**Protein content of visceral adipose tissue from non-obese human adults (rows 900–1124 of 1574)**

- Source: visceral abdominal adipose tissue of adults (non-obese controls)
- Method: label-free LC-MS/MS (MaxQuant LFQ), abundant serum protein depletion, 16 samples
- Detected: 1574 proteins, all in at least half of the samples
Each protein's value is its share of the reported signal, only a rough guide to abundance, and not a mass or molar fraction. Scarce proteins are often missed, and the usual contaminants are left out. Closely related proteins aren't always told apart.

| gene name | protein | share (ppm) |
| --- | --- | --- |
| SNX12 | Sorting nexin-12 | 36 |
| CD99 | CD99 antigen | 36 |
| ATP2A2 | Sarcoplasmic/endoplasmic reticulum calcium ATPase 2 | 36 |
| CRYZ | Quinone oxidoreductase | 36 |
| PODXL | Podocalyxin | 35 |
| CBX3 | Chromobox protein homolog 3 | 35 |
| HNRNPM | Heterogeneous nuclear ribonucleoprotein M | 35 |
| RALA | Ras-related protein Ral-A | 35 |
| PRKAR1A | cAMP-dependent protein kinase type I-alpha regulatory subunit | 35 |
| ARCN1 | Coatomer subunit delta | 35 |
| PPP3R1 | Calcineurin subunit B type 1 | 35 |
| RPA3 | Replication protein A 14 kDa subunit | 35 |
| BCKDHA | 2-oxoisovalerate dehydrogenase subunit alpha, mitochondrial | 35 |
| PROCR | Endothelial protein C receptor | 35 |
| VAMP3 | Vesicle-associated membrane protein 3 | 35 |
| LAMP1 | Lysosome-associated membrane glycoprotein 1 | 35 |
| BCAT2 | Branched-chain-amino-acid aminotransferase, mitochondrial | 35 |
| SEC22B | Vesicle-trafficking protein SEC22b | 35 |
| HMGCL | Hydroxymethylglutaryl-CoA lyase, mitochondrial | 35 |
| UROD | Uroporphyrinogen decarboxylase | 35 |
| GNG2 | Guanine nucleotide-binding protein G(I)/G(S)/G(O) subunit gamma-2 | 34 |
| PCK1 | Phosphoenolpyruvate carboxykinase, cytosolic [GTP] | 34 |
| SERBP1 | SERPINE1 mRNA-binding protein 1 | 34 |
| GYPA | Glycophorin-A | 34 |
| RPL6 | Large ribosomal subunit protein eL6 | 34 |
| NAXD | ATP-dependent (S)-NAD(P)H-hydrate dehydratase | 34 |
| MAT2B | Methionine adenosyltransferase 2 subunit beta | 34 |
| CFD | Complement factor D | 34 |
| RPN2 | Dolichyl-diphosphooligosaccharide--protein glycosyltransferase subunit 2 | 34 |
| NPC2 | NPC intracellular cholesterol transporter 2 | 34 |
| FKBP4 | Peptidyl-prolyl cis-trans isomerase FKBP4 | 34 |
| TFG | Protein TFG | 33 |
| MESD | LRP chaperone MESD | 33 |
| GSR | Glutathione reductase, mitochondrial | 33 |
| HNRNPDL | Heterogeneous nuclear ribonucleoprotein D-like | 33 |
| RBM3 | RNA-binding protein 3 | 33 |
| APRT | Adenine phosphoribosyltransferase | 33 |
| ELOC | Elongin-C | 33 |
| PSMC6 | 26S proteasome regulatory subunit 10B | 33 |
| SUMO3 | Small ubiquitin-related modifier 3 | 33 |
| KARS1 | Lysine--tRNA ligase | 33 |
| FUS | RNA-binding protein FUS | 33 |
| RPL27 | Large ribosomal subunit protein eL27 | 32 |
| COPS4 | COP9 signalosome complex subunit 4 | 32 |
| NUCB2 | Nucleobindin-2 | 32 |
| TP53I3 | Quinone oxidoreductase PIG3 | 32 |
| GCHFR | GTP cyclohydrolase 1 feedback regulatory protein | 32 |
| KLKB1 | Plasma kallikrein | 32 |
| GNS | N-acetylglucosamine-6-sulfatase | 32 |
| TYMP | Thymidine phosphorylase | 32 |
| GSTT1 | Glutathione S-transferase theta-1 | 32 |
| C8B | Complement component C8 beta chain | 32 |
| EPHX2 | Bifunctional epoxide hydrolase 2 | 32 |
| FN3KRP | Ketosamine-3-kinase | 32 |
| SAR1A | Small COPII coat GTPase SAR1A | 32 |
| HSD17B4 | Peroxisomal multifunctional enzyme type 2 | 32 |
| CTNNA1 | Catenin alpha-1 | 32 |
| RANBP1 | Ran-specific GTPase-activating protein | 31 |
| AP2A2 | AP-2 complex subunit alpha-2 | 31 |
| PPA2 | Inorganic pyrophosphatase 2, mitochondrial | 31 |
| NDUFS1 | NADH-ubiquinone oxidoreductase 75 kDa subunit, mitochondrial | 31 |
| PSMB10 | Proteasome subunit beta type-10 | 31 |
| POGLUT3 | Protein O-glucosyltransferase 3 | 31 |
| HNRNPH3 | Heterogeneous nuclear ribonucleoprotein H3 | 31 |
| FGB | Fibrinogen beta chain | 31 |
| ITIH3 | Inter-alpha-trypsin inhibitor heavy chain H3 | 31 |
| HMGB2 | High mobility group protein B2 | 31 |
| SNX5 | Sorting nexin-5 | 31 |
| PALM2AKAP2 | PALM2-AKAP2 fusion protein | 31 |
| NUCKS1 | Nuclear ubiquitous casein and cyclin-dependent kinase substrate 1 | 30 |
| STAT5B | Signal transducer and activator of transcription 5B | 30 |
| SUMO2 | Small ubiquitin-related modifier 2 | 30 |
| DAG1 | Dystroglycan 1 | 30 |
| ARRB1 | Beta-arrestin-1 | 30 |
| COX5B | Cytochrome c oxidase subunit 5B, mitochondrial | 30 |
| CDV3 | Protein CDV3 homolog | 30 |
| GSTK1 | Glutathione S-transferase kappa 1 | 30 |
| LACTB2 | Endoribonuclease LACTB2 | 30 |
| TBCB | Tubulin-folding cofactor B | 30 |
| LSM3 | U6 snRNA-associated Sm-like protein LSm3 | 30 |
| ACADL | Long-chain specific acyl-CoA dehydrogenase, mitochondrial | 29 |
| PSMF1 | Proteasome inhibitor PI31 subunit | 29 |
| COQ9 | Ubiquinone biosynthesis protein COQ9, mitochondrial | 29 |
| SND1 | Staphylococcal nuclease domain-containing protein 1 | 29 |
| APOL2 | Apolipoprotein L2 | 29 |
| LYPLA1 | Acyl-protein thioesterase 1 | 29 |
| GCDH | Glutaryl-CoA dehydrogenase, mitochondrial | 29 |
| ALDH1B1 | Aldehyde dehydrogenase X, mitochondrial | 29 |
| LGMN | Legumain | 29 |
| COPS3 | COP9 signalosome complex subunit 3 | 29 |
| SMS | Spermine synthase | 28 |
| TIMM9 | Mitochondrial import inner membrane translocase subunit Tim9 | 28 |
| IGHG1 | Immunoglobulin gamma-1 heavy chain | 28 |
| PTER | N-acetyltaurine hydrolase | 28 |
| SERPINA4 | Kallistatin | 28 |
| ATRN | Attractin | 28 |
| TXN2 | Thioredoxin, mitochondrial | 28 |
| AP3B1 | AP-3 complex subunit beta-1 | 28 |
| RPS3A | Small ribosomal subunit protein eS1 | 28 |
| ORM1 | Alpha-1-acid glycoprotein 1 | 28 |
| EHD4 | EH domain-containing protein 4 | 28 |
| ACTR1A | Alpha-centractin | 28 |
| PYGB | Glycogen phosphorylase, brain form | 28 |
| ADH4 | All-trans-retinol dehydrogenase [NAD(+)] ADH4 | 28 |
| CCT4 | T-complex protein 1 subunit delta | 28 |
| CHCHD2/CHCHD2P9 | Coiled-coil-helix-coiled-coil-helix domain-containing protein 2 | 28 |
| C4B | Complement C4-B | 28 |
| PDLIM7 | PDZ and LIM domain protein 7 | 28 |
| ALDH3A2 | Aldehyde dehydrogenase family 3 member A2 | 28 |
| LYVE1 | Lymphatic vessel endothelial hyaluronic acid receptor 1 | 28 |
| MB | Myoglobin | 28 |
| BPNT1 | 3'(2'),5'-bisphosphate nucleotidase 1 | 28 |
| SEPTIN9 | Septin-9 | 27 |
| GGT5 | Glutathione hydrolase 5 proenzyme | 27 |
| AK3 | GTP:AMP phosphotransferase AK3, mitochondrial | 27 |
| GMPR | GMP reductase 1 | 27 |
| BASP1 | Brain acid soluble protein 1 | 27 |
| NDUFA4 | Cytochrome c oxidase subunit NDUFA4 | 27 |
| PAICS | Bifunctional phosphoribosylaminoimidazole carboxylase/phosphoribosylaminoimidazole succinocarboxamide synthetase | 27 |
| CACNA2D1 | Voltage-dependent calcium channel subunit alpha-2/delta-1 | 27 |
| RAB14 | Ras-related protein Rab-14 | 26 |
| PNPO | Pyridoxine-5'-phosphate oxidase | 26 |
| PFDN6 | Prefoldin subunit 6 | 26 |
| YBX1 | Y-box-binding protein 1 | 26 |
| CYCS | Cytochrome c | 26 |
| CD151 | CD151 antigen | 26 |
| PPP2CA | Serine/threonine-protein phosphatase 2A catalytic subunit alpha isoform | 26 |
| SKIC8 | Superkiller complex protein 8 | 26 |
| S100A16 | Protein S100-A16 | 26 |
| PDLIM3 | PDZ and LIM domain protein 3 | 26 |
| ATP5PO | ATP synthase peripheral stalk subunit OSCP, mitochondrial | 26 |
| VAPB | Vesicle-associated membrane protein-associated protein B/C | 26 |
| THBS1 | Thrombospondin-1 | 25 |
| FGA | Fibrinogen alpha chain | 25 |
| TOLLIP | Toll-interacting protein | 25 |
| EIF4B | Eukaryotic translation initiation factor 4B | 25 |
| PFDN2 | Prefoldin subunit 2 | 25 |
| POFUT1 | GDP-fucose protein O-fucosyltransferase 1 | 25 |
| GYG1 | Glycogenin-1 | 25 |
| TSTD1 | Thiosulfate:glutathione sulfurtransferase | 25 |
| PSMD5 | 26S proteasome non-ATPase regulatory subunit 5 | 25 |
| GALM | Galactose mutarotase | 25 |
| TJP1 | Tight junction protein 1 | 25 |
| CST3 | Cystatin-C | 25 |
| RNASE1 | Ribonuclease pancreatic | 25 |
| JCHAIN | Immunoglobulin J chain | 25 |
| VPS26A | Vacuolar protein sorting-associated protein 26A | 25 |
| PFDN5 | Prefoldin subunit 5 | 25 |
| TECR | Very-long-chain enoyl-CoA reductase | 24 |
| DPP7 | Dipeptidyl peptidase 2 | 24 |
| KANK2 | KN motif and ankyrin repeat domain-containing protein 2 | 24 |
| POR | NADPH--cytochrome P450 reductase | 24 |
| ENO2 | Gamma-enolase | 24 |
| DBN1 | Drebrin | 24 |
| NDUFV2 | NADH dehydrogenase [ubiquinone] flavoprotein 2, mitochondrial | 24 |
| CDKN2C | Cyclin-dependent kinase 4 inhibitor C | 24 |
| ALDH5A1 | Succinate-semialdehyde dehydrogenase, mitochondrial | 24 |
| MT-CO2 | Cytochrome c oxidase subunit 2 | 24 |
| PSMC2 | 26S proteasome regulatory subunit 7 | 24 |
| PGM3 | Phosphoacetylglucosamine mutase | 24 |
| PTPN11 | Tyrosine-protein phosphatase non-receptor type 11 | 24 |
| LRPAP1 | Alpha-2-macroglobulin receptor-associated protein | 24 |
| COPS6 | COP9 signalosome complex subunit 6 | 24 |
| SFPQ | Splicing factor, proline- and glutamine-rich | 24 |
| CAMK1 | Calcium/calmodulin-dependent protein kinase type 1 | 24 |
| TARS1 | Threonine--tRNA ligase 1, cytoplasmic | 24 |
| MTURN | Maturin | 24 |
| CD14 | Monocyte differentiation antigen CD14 | 24 |
| CBX1 | Chromobox protein homolog 1 | 24 |
| BTF3L4 | Transcription factor BTF3 homolog 4 | 23 |
| PSMC5 | 26S proteasome regulatory subunit 8 | 23 |
| SUOX | Sulfite oxidase, mitochondrial | 23 |
| ETHE1 | Persulfide dioxygenase ETHE1, mitochondrial | 23 |
| LMAN2 | Vesicular integral-membrane protein VIP36 | 23 |
| CSRP2 | Cysteine and glycine-rich protein 2 | 23 |
| CD9 | CD9 antigen | 23 |
| SNX1 | Sorting nexin-1 | 23 |
| LSM8 | U6 snRNA-associated Sm-like protein LSm8 | 23 |
| SEC13 | Protein SEC13 homolog | 23 |
| FDPS | Farnesyl pyrophosphate synthase | 23 |
| DDX1 | ATP-dependent RNA helicase DDX1 | 23 |
| CHP1 | Calcineurin B homologous protein 1 | 23 |
| TMEM43 | Transmembrane protein 43 | 23 |
| TXNDC12 | Thioredoxin domain-containing protein 12 | 23 |
| VBP1 | Prefoldin subunit 3 | 23 |
| ANG | Angiogenin | 23 |
| RPL34 | Large ribosomal subunit protein eL34 | 23 |
| UBA3 | NEDD8-activating enzyme E1 catalytic subunit | 22 |
| ME2 | NAD-dependent malic enzyme, mitochondrial | 22 |
| RPS4X | Small ribosomal subunit protein eS4, X isoform | 22 |
| RPS18 | Small ribosomal subunit protein uS13 | 22 |
| PSMC3 | 26S proteasome regulatory subunit 6A | 22 |
| MACROH2A1 | Core histone macro-H2A.1 | 22 |
| TRA2B | Transformer-2 protein homolog beta | 22 |
| PMPCA | Mitochondrial-processing peptidase subunit alpha | 22 |
| AHSP | Alpha-hemoglobin-stabilizing protein | 22 |
| FLOT2 | Flotillin-2 | 22 |
| FABP3 | Fatty acid-binding protein, heart | 22 |
| APOC2 | Apolipoprotein C-II | 22 |
| SRSF4 | Serine/arginine-rich splicing factor 4 | 22 |
| PPP2R2A | Serine/threonine-protein phosphatase 2A 55 kDa regulatory subunit B alpha isoform | 22 |
| FSTL1 | Follistatin-related protein 1 | 22 |
| ATP1B3 | Sodium/potassium-transporting ATPase subunit beta-3 | 21 |
| UTRN | Utrophin | 21 |
| PRMT1 | Protein arginine N-methyltransferase 1 | 21 |
| NUMA1 | Nuclear mitotic apparatus protein 1 | 21 |
| COL1A1 | Collagen alpha-1(I) chain | 21 |
| GARS1 | Glycine--tRNA ligase | 21 |
| M6PR | Cation-dependent mannose-6-phosphate receptor | 21 |
| ADH1A | Alcohol dehydrogenase 1A | 21 |
| PPBP | Platelet basic protein | 21 |
| MMUT | Methylmalonyl-CoA mutase, mitochondrial | 21 |
| LMAN1 | Protein ERGIC-53 | 21 |
| KPNA4 | Importin subunit alpha-3 | 21 |
| RTRAF | RNA transcription, translation and transport factor protein | 21 |
| SNRPF | Small nuclear ribonucleoprotein F | 21 |
| RETSAT | All-trans-retinol 13,14-reductase | 21 |
| THY1 | Thy-1 membrane glycoprotein | 21 |
| AIF1 | Allograft inflammatory factor 1 | 21 |
| ERLIN2 | Erlin-2 | 21 |
| SDCBP | Syntenin-1 | 21 |
| CAV2 | Caveolin-2 | 20 |
| LSM2 | U6 snRNA-associated Sm-like protein LSm2 | 20 |
| HLA-B | HLA class I histocompatibility antigen, B alpha chain | 20 |
| C5 | Complement C5 | 20 |